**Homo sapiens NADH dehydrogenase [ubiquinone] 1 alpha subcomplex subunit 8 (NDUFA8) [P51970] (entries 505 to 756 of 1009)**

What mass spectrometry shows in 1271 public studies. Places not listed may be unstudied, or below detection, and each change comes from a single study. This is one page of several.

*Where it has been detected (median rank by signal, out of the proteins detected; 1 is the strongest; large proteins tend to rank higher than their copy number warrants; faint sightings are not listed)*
- pancreatic tumor stroma | rank 1200 of 1900 (1 study)
- Caco-2 cells | rank 1900 of 4900 (4 studies, 980 to 2500)
- RT-112 cells | rank 1400 of 2600 (1 study)
- conventional CD4+ T cells | rank 1500 of 3000 (1 study)
- semen | rank 1100 of 1800 (1 study)
- BJ-5ta cells | rank 2200 of 6400 (1 study)
- nasal epithelium ALI culture | rank 1800 of 4300 (1 study)
- bone marrow leukemic blasts | rank 1300 of 2200 (1 study)
- KGN cells | rank 1700 of 4100 (3 studies, 1400 to 2100)
- sputum | rank 1400 of 2600 (1 study)
- VM-Cub-1 cells | rank 1300 of 2400 (1 study)
- THP-1 macrophages | rank 1900 of 4900 (7 studies, 810 to 4800)
- Caco-2 cells (Homo sapiens with Severe acute respiratory syndrome coronavirus 2) | rank 1900 of 4900 (3 studies, 1400 to 2400)
- A549-hACE2 cells | rank 2200 of 6700 (1 study)
- breast tumor | rank 1900 of 4700 (4 studies, 410 to 3100)
- glioma stem cells | rank 2300 of 7000 (3 studies, 2200 to 4500)
- nasal epithelium ALI culture (Homo sapiens with Severe acute respiratory syndrome coronavirus 2) | rank 1800 of 4300 (1 study)
- HPAF-II cells | rank 1400 of 2700 (3 studies, 660 to 2300)
- brainstem organoids | rank 1500 of 3000 (1 study)
- HD-MB03 cells | rank 1800 of 4300 (2 studies, 1300 to 2300)
- NUGC cells | rank 1300 of 2200 (1 study)
- OMM2.5 cells | rank 1600 of 3400 (1 study)
- UMRC-2 cells | rank 1300 of 2400 (1 study)
- activated CD4+ T cells | rank 1600 of 3400 (1 study)
- AGS cells | rank 2000 of 5300 (3 studies, 1700 to 2100)
- aortic valve | rank 1700 of 3800 (1 study)
- lung | rank 2000 of 5300 (6 studies, 890 to 2700)
- mesenchymal stem cells | rank 1900 of 4800 (4 studies, 820 to 4100)
- HGEK-16 gingival keratinocytes (Homo sapiens with Aggregatibacter aphrophilus with Aggregatibacter actinomycetemcomitans) | rank 1600 of 3300 (1 study)
- MKL-1 cells (Homo sapiens with Merkel cell polyomavirus) | rank 1700 of 3900 (1 study)
- podocytes | rank 1400 of 2700 (2 studies, 1400 to 1500)
- medulloblastoma tumor | rank 2500 of 8300 (1 study)
- lung microvascular endothelial cells | rank 1900 of 4600 (1 study)
- adipocytes | rank 1700 of 3700 (2 studies, 1500 to 1900)
- MDA-MB-231 cells | rank 1800 of 4200 (25 studies, middle half 1300 to 2000)
- PEER cells | rank 1600 of 3400 (1 study)
- OCI-Ly1 cells | rank 2500 of 7900 (1 study)
- HPNE cells | rank 2000 of 4900 (1 study)
- DU145 cells | rank 2200 of 6200 (2 studies, 1500 to 3000)
- SU-DIPGXIII cells | rank 1400 of 2600 (1 study)
- U937 cells | rank 2100 of 5400 (6 studies, 1100 to 3600)
- JSQ-3 cells | rank 1600 of 3300 (1 study)
- lung tumor | rank 2000 of 4700 (5 studies, 790 to 3100)
- H1688 cells | rank 1300 of 2200 (1 study)
- H226 cells | rank 1600 of 3100 (1 study)
- LPS141 cells | rank 2300 of 6600 (1 study)
- neural stem cell spheroids | rank 1500 of 2600 (1 study)
- MIA PaCa-2 cells | rank 2100 of 5200 (12 studies, middle half 1600 to 2200)
- A549-hACE2 cells (Homo sapiens with Severe acute respiratory syndrome coronavirus 2) | rank 2400 of 6700 (1 study)
- placental villi | rank 1600 of 3200 (1 study)
- frontal lobe | rank 1600 of 3000 (1 study)
- appendix | rank 1300 of 2000 (1 study)
- MCF7 and T47D cells | rank 2500 of 7400 (1 study)
- monocytes | rank 1600 of 3100 (2 studies, 920 to 2300)
- A549 cells (Homo sapiens with Human adenovirus C serotype 5) | rank 2200 of 5600 (1 study)
- kidney tubules | rank 2000 of 5000 (1 study)
- RS4;11 cells | rank 2200 of 5800 (1 study)
- Caki-2 cells | rank 1700 of 3300 (1 study)
- TEX cells | rank 2400 of 6800 (1 study)
- neuroepithelial stem cells | rank 1700 of 3200 (1 study)
- cancer-associated fibroblasts | rank 2400 of 6700 (2 studies, 760 to 4000)
- RPE1 cells | rank 1800 of 3800 (4 studies, 980 to 2000)
- articular chondrocytes | rank 2500 of 7200 (1 study)
- iPS cells | rank 1800 of 3800 (4 studies, 1500 to 2900)
- ERα-CALUX cells | rank 2000 of 4700 (1 study)
- ECRF24 cells | rank 1700 of 3300 (1 study)
- SK-N-SH cells (Homo sapiens with Severe acute respiratory syndrome coronavirus 2) | rank 2000 of 4600 (1 study)
- pancreatic β-like cell spheroids | rank 1400 of 2400 (1 study)
- OCI cells | rank 1600 of 2900 (1 study)
- HGEK-16 gingival keratinocytes | rank 1700 of 3100 (1 study)
- fibroblasts | rank 2100 of 4700 (5 studies, 920 to 3300)
- skin mast cells | rank 1600 of 2900 (1 study)
- Tig120 fibroblasts | rank 1800 of 3500 (1 study)
- U1 cells (Homo sapiens with Human immunodeficiency virus 1) | rank 2400 of 6400 (1 study)
- placental villi (Homo sapiens with Zika virus) | rank 1700 of 3200 (1 study)
- circulating osteoprogenitor cells | rank 1600 of 2900 (1 study)
- HGEK-16 gingival keratinocytes (Homo sapiens with Aggregatibacter actinomycetemcomitans) | rank 1700 of 3300 (1 study)
- glioblastoma cells | rank 2100 of 5000 (6 studies, 770 to 4500)
- Caki-1 cells | rank 1800 of 3400 (1 study)
- patient-derived tumoroids | rank 2500 of 6600 (1 study)
- BT-20 cells | rank 2400 of 6000 (2 studies, 1100 to 3700)
- trophoblast stem cells | rank 2200 of 5200 (2 studies, 1600 to 2900)
- LN-18 cells | rank 1500 of 2300 (1 study)
- CFPAC-1 cells | rank 1500 of 2300 (1 study)
- cardiac fibroblasts | rank 1700 of 3200 (2 studies, 1100 to 2300)
- lymphoblastoid cells | rank 1800 of 3600 (2 studies, 1700 to 2000)
- OVSAHO cells | rank 2200 of 5000 (1 study)
- SeAx cells | rank 1800 of 3500 (1 study)
- bladder cancer cell lines | rank 2100 of 4900 (1 study)
- skin | rank 1800 of 3400 (7 studies, 1000 to 2600)
- olfactory neuroepithelial cells | rank 1700 of 2900 (1 study)
- Huh7 cells (Homo sapiens with Severe acute respiratory syndrome coronavirus 2) | rank 2400 of 5900 (2 studies, 2300 to 2500)
- EA.hy926 cells | rank 2800 of 7900 (2 studies, 1300 to 4200)
- LN-229 cells | rank 1700 of 2900 (1 study)
- HGEK-16 gingival keratinocytes (Homo sapiens with Aggregatibacter aphrophilus) | rank 1800 of 3300 (1 study)
- blood neutrophils | rank 1900 of 3800 (7 studies, 1200 to 2900)
- retinal pigment epithelium | rank 2600 of 7100 (1 study)
- skull | rank 2000 of 4200 (2 studies, 1900 to 2100)
- Huh7 cells (Homo sapiens with SARS coronavirus) | rank 2500 of 6500 (1 study)
- MRC-5 cells | rank 2200 of 4700 (2 studies, 960 to 3400)
- RD cells (Homo sapiens with Enterovirus A71) | rank 1600 of 2600 (1 study)
- myoblasts | rank 1800 of 3400 (1 study)
- colorectal adenoma | rank 2300 of 5200 (2 studies, 1600 to 2900)
- thyroid gland | rank 2000 of 4000 (1 study)
- breast | rank 2600 of 6600 (2 studies, 1700 to 3500)
- cortical plate | rank 1600 of 2600 (1 study)
- myoblasts (Homo sapiens with Zika virus) | rank 1900 of 3300 (1 study)
- PL-21 cells | rank 2500 of 5700 (1 study)
- iPSC-derived astrocytes (Homo sapiens with JC polyomavirus) | rank 2800 of 7600 (1 study)
- IMR-32 cells | rank 1800 of 3200 (1 study)
- esophageal epithelium | rank 1600 of 2500 (1 study)
- glioblastoma stem cells | rank 1800 of 2900 (2 studies, 1700 to 1800)
- HFFF-TERT fibroblasts (Homo sapiens with human cytomegalovirus) | rank 2800 of 7300 (1 study)
- femoral artery | rank 2000 of 3600 (1 study)
- WaGa cells (Homo sapiens with Merkel cell polyomavirus) | rank 2100 of 4200 (1 study)
- ACHN cells | rank 1900 of 3400 (1 study)
- RMG-1 cells | rank 1700 of 2500 (1 study)
- adrenal gland | rank 2600 of 6300 (3 studies, 1200 to 4800)
- UM-UC-3 cells | rank 2200 of 4100 (2 studies, 1700 to 2600)
- skeletal muscle myotubes | rank 2000 of 3600 (1 study)
- umbilical vein endothelial cells | rank 2500 of 5600 (4 studies, 1400 to 4100)
- macrophages | rank 2100 of 3900 (1 study)
- Ewing sarcoma xenograft tumors (Homo sapiens with Mus musculus) | rank 2500 of 5600 (1 study)
- oral squamous cell carcinoma | rank 2300 of 4600 (1 study)
- CD8+ T cell clones | rank 1800 of 2800 (1 study)
- NCI-H1650 cells | rank 2000 of 3300 (1 study)
- MOLT-4 cells | rank 2500 of 5600 (2 studies, 2100 to 3000)
- MFM223 and MDA-MB-231 cells | rank 2800 of 6900 (1 study)
- adipose tissue mast cells | rank 1800 of 3000 (1 study)
- synovial membrane | rank 2800 of 7000 (1 study)
- sonicate fluid | rank 1800 of 2700 (1 study)
- Calu-3 cells | rank 3000 of 7400 (2 studies, 1800 to 4200)
- ARPE-19 cells | rank 2800 of 6600 (2 studies, 1400 to 4300)
- Capan-2 cells | rank 2100 of 3700 (2 studies, 1300 to 2900)
- fibroblasts (Homo sapiens with Human betaherpesvirus 5) | rank 2900 of 6900 (1 study)
- Huh7 cells (Homo sapiens with MERS coronavirus) | rank 2900 of 6900 (1 study)
- intermediate monocytes | rank 2300 of 4100 (1 study)
- T2 cells | rank 2400 of 4700 (1 study)
- urothelial tumor cells | rank 2200 of 3700 (1 study)
- bone marrow mesenchymal progenitor cells | rank 2100 of 3500 (1 study)
- UPMM2 cells | rank 2000 of 3000 (1 study)
- 3D bone model | rank 2100 of 3300 (1 study)
- stem cell-derived cardiomyocyte aggregates | rank 2300 of 4000 (1 study)
- luminal progenitor cells | rank 2800 of 5800 (1 study)
- GP2d cells | rank 2800 of 6200 (1 study)
- tumor pericytes | rank 2700 of 5600 (1 study)
- stem cell-derived cerebral organoids | rank 2700 of 5600 (1 study)
- vertebra bone marrow | rank 2700 of 5400 (1 study)
- Hep3B2.1-7 cells | rank 3000 of 6600 (1 study)
- ovarian clear cell carcinoma cells | rank 2900 of 6100 (1 study)
- Hs 578T cells | rank 2800 of 5800 (1 study)
- naive pluripotent stem cells | rank 2400 of 4300 (1 study)
- CaOV3 cells | rank 2600 of 5000 (1 study)
- urothelial tumoroids | rank 2300 of 3800 (1 study)
- dermal microvascular endothelial cells | rank 3000 of 6700 (2 studies, 2400 to 3600)
- pancreatic stroma | rank 2700 of 5300 (1 study)
- NCI-H838 cells | rank 2100 of 3100 (1 study)
- skull bone marrow | rank 2400 of 4300 (1 study)
- SNU-423 cells | rank 3000 of 6600 (1 study)
- cervical squamous cell carcinoma cells | rank 3000 of 6300 (1 study)
- ovarian carcinoma | rank 2500 of 4400 (1 study)
- iPSC-derived cardioids | rank 2600 of 4600 (1 study)
- IGROV1 cells | rank 2800 of 5200 (1 study)
- iPSC-derived midbrain progenitor cells | rank 3100 of 6700 (1 study)
- MO3.13 cells | rank 2200 of 3200 (1 study)
- blood | rank 2300 of 3400 (1 study)
- LS1034 cells | rank 3400 of 7900 (1 study)
- osteoblasts | rank 3300 of 7100 (1 study)
- HLE-B3 cells | rank 2700 of 4600 (1 study)
- iPSC-derived neuronal cells | rank 3500 of 7600 (1 study)
- NIH:OVCAR-3 cells | rank 2800 of 4900 (1 study)
- melanoma | rank 3400 of 7300 (3 studies, 1600 to 4200)
- pelvis bone marrow | rank 3000 of 5500 (1 study)
- 1321N1 cells | rank 4200 of 11000 (1 study)
- bone marrow stromal stem cells | rank 2500 of 3700 (1 study)
- MEL202 R625G-DEG cells | rank 3600 of 7900 (1 study)
- H4 neuroglioma cells | rank 2400 of 3500 (1 study)
- endothelial cells | rank 2700 of 4300 (1 study)
- fibroblasts (Homo sapiens with human cytomegalovirus) | rank 3400 of 6600 (1 study)
- BEAS-2B cells | rank 3000 of 5100 (2 studies, 970 to 5000)
- dental pulp stem cells | rank 2800 of 4400 (1 study)
- neuroblastoma cells | rank 2600 of 3800 (1 study)
- choroid plexus organoids | rank 3300 of 6300 (1 study)
- NCI-H1568 cells | rank 3600 of 7200 (1 study)
- EGI-1 cells | rank 3200 of 5800 (1 study)
- HFFF-TERT fibroblasts (Homo sapiens with Human betaherpesvirus 5) | rank 3500 of 7000 (2 studies, 3300 to 3800)
- HFFF-TERT fibroblasts | rank 3500 of 6900 (2 studies, 3100 to 4000)
- HFFF-TERT fibroblasts (Homo sapiens with Vaccinia virus) | rank 3600 of 6900 (2 studies, 3100 to 4000)
- GSC456 glioblastoma stem cells | rank 3600 of 7000 (1 study)
- embryoid bodies | rank 3600 of 7200 (1 study)
- endometrium | rank 2700 of 4000 (1 study)
- Flp-In T-REx 293 cells | rank 3900 of 8300 (1 study)
- A549 cells (Homo sapiens with Simian adenovirus Y25 with Severe acute respiratory syndrome coronavirus 2) | rank 3400 of 6400 (1 study)
- thoracic aorta | rank 3600 of 6800 (1 study)
- MRC-5 cells (Homo sapiens with Simian adenovirus Y25 with Severe acute respiratory syndrome coronavirus 2) | rank 3400 of 5900 (1 study)
- mesangial cells | rank 3700 of 6800 (1 study)
- H9 embryonic stem cells | rank 3000 of 4600 (1 study)
- NALM-6 cells | rank 4000 of 8100 (1 study)
- SNU-C5 cells (Homo sapiens with Escherichia coli) | rank 4300 of 9100 (1 study)
- SNU-C5 cells | rank 4000 of 8000 (1 study)
- pancreatic neuroendocrine neoplasm | rank 3800 of 7000 (1 study)
- KBM-7 cells | rank 3900 of 7500 (1 study)
- testis | rank 3400 of 5700 (1 study)
- bronchoalveolar lavage fluid | rank 3100 of 4600 (1 study)
- ES-2 cells | rank 3200 of 4800 (1 study)
- Burkitt lymphoma tumor | rank 3300 of 4900 (1 study)
- kidney tubular epithelial cells | rank 4500 of 9200 (1 study)
- HaCaT cells (Homo sapiens with Human alphaherpesvirus 1) | rank 3600 of 5800 (1 study)
- HFFF2 cells (Homo sapiens with Human betaherpesvirus 5) | rank 3900 of 6800 (1 study)
- lymphoma cell lines | rank 4500 of 9100 (1 study)
- HFFF2 cells | rank 3900 of 6700 (1 study)
- placenta barrier model | rank 4100 of 7200 (1 study)
- bone marrow mesenchymal stem cells | rank 4100 of 7100 (1 study)
- giant cell tumor of bone cells | rank 4200 of 7000 (1 study)
- iPSC-derived myoblasts | rank 3800 of 5700 (1 study)
- osteosarcoma cells | rank 4200 of 7100 (1 study)
- cancer cell lines | rank 4200 of 6900 (2 studies, 4000 to 4400)
- SCaBER cells | rank 3700 of 5400 (1 study)
- tumor | rank 4000 of 6200 (1 study)
- renal proximal tubular epithelial cells | rank 4000 of 6400 (1 study)
- renal proximal tubular epithelial cells (Homo sapiens with BK polyomavirus) | rank 4100 of 6400 (1 study)
- A673 cells | rank 4100 of 6300 (1 study)
- LX-2 cells | rank 4500 of 7300 (2 studies, 3800 to 5100)
- metastatic pancreatic ductal adenocarcinoma tumor | rank 4400 of 7000 (1 study)
- THP-1 macrophages (Homo sapiens with Vaccinia virus) | rank 4600 of 7200 (1 study)
- TIG-3 cells | rank 4500 of 6700 (1 study)
- LM2 cells | rank 4900 of 7400 (1 study)
- D283 Med cells | rank 6400 of 9600 (1 study)

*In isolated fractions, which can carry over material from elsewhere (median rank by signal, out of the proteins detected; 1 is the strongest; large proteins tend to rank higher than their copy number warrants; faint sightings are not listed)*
- HAP1 cells, mitochondria | rank 100 of 2700 (1 study)
- HCT116 cells, mitochondria | rank 110 of 1900 (2 studies, 92 to 130)
- SK-N-AS cells, plasma membrane | rank 220 of 4400 (1 study)
- SK-N-BE(2)-C cells, plasma membrane | rank 230 of 4900 (1 study)
- skeletal muscle, mitochondria-enriched fraction | rank 110 of 1100 (1 study)
- Jurkat cells, SMA-resistant membranes | rank 150 of 1500 (1 study)
- U2OS cells, mitochondria-enriched membranes | rank 250 of 3900 (1 study)
- HEK293T cells, mitochondria | rank 220 of 2800 (3 studies, 120 to 320)
- NLF cells, plasma membrane | rank 280 of 4300 (1 study)
- kidney tubulointerstitium, cellular fraction | rank 210 of 2000 (1 study)
- neuroblastoma xenograft, plasma membrane | rank 320 of 4300 (1 study)
- K562 cells, mitochondria insoluble fraction | rank 260 of 2700 (1 study)
- Kelly cells, plasma membrane | rank 290 of 3400 (1 study)
- U2OS cells, mitochondrial membranes | rank 310 of 3600 (1 study)
- HEK293 cells, mitochondria | rank 330 of 2900 (7 studies, 97 to 920)
- glomerulus, cellular fraction | rank 300 of 2300 (1 study)
- retina, RIPA buffer extract | rank 440 of 4600 (1 study)
- K562 cells, SMA-resistant membranes | rank 180 of 710 (1 study)
- brain, extracellular matrix | rank 240 of 1200 (1 study)
- lung, insoluble fraction | rank 260 of 1400 (1 study)
- SH-SY5Y cells, plasma membrane | rank 480 of 4600 (1 study)
- fibroblasts, mitochondria | rank 350 of 2300 (1 study)
- cerebral cortex, synaptosomes | rank 210 of 840 (1 study)
- induced pluripotent stem cells, mitochondria-enriched membranes | rank 420 of 3300 (1 study)